Title: Neurofilament medium polypeptide (NEFM), Gallus gallus

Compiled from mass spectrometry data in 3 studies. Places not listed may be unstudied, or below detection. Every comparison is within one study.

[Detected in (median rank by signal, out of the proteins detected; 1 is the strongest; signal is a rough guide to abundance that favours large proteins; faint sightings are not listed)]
chondrogenic micromass culture [no. 120 of 5900 (1 study)]
brain [no. 150 of 6300 (1 study)]

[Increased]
day 15 vs day 1 of chondrogenic culture, in chondrogenic micromass cultures from chicken embryonic limb bud chondroprogenitor cells: 4× (n=3)

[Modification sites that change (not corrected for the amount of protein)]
S634+T640+T646 phosphorylation (P16053): diapause (cold storage at 16 °C for about a week) vs fresh, in chicken embryos (blastoderm): 1.5× lower (n=3)
S634+T640+T646 phosphorylation (P16053): 4 h incubation at 37.8 °C vs diapause, in chicken embryos (blastoderm): 1.6× higher (n=3)